# Os04g0606400 (alpha-1,2-Mannosidase), Oryza sativa

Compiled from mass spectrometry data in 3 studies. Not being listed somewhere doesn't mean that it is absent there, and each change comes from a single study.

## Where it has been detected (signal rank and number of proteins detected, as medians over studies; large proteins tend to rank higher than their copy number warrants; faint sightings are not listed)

- leaf — no. 2200 of 7700 (2 studies, 1800 to 2600)
- shoot — no. 1700 of 4300 (1 study)
- shoot (Oryza sativa with Rhizoctonia solani) — no. 2000 of 4300 (1 study)
- seed — no. 3000 of 6000 (1 study)

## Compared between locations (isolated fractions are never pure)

- seed vs leaf, in Oryza sativa: 2.3-fold lower (n=3)